== smndc1 – Survival of motor neuron-related-splicing factor 30 in Danio rerio ==

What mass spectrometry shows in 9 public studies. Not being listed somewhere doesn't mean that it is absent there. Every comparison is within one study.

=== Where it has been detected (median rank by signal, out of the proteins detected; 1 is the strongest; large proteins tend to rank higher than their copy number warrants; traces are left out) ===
* retina: #310 of 1300 (1 study)
* embryo: #1200 of 7700 (1 study)
* brain: #460 of 800 (1 study)
* endothelial cells: #1300 of 2000 (1 study)
* PAC2 cells: #2900 of 6400 (1 study)
* larva: #2800 of 6000 (1 study)
* larval trunk: #2800 of 5700 (1 study)
* liver: #3100 of 5200 (1 study)
* atrium: #3600 of 5300 (1 study)